Os03g0744600 Os03g0744600 protein, Oryza sativa

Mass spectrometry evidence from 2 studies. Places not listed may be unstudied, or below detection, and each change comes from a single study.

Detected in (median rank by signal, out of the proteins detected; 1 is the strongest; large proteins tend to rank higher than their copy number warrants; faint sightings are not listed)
• leaf [rank 650 of 7700 (2 studies, 300 to 1000)]
• seed [rank 1400 of 6000 (1 study)]

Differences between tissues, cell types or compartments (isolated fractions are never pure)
• Oryza sativa; seed vs leaf: 4.9× lower (n=3)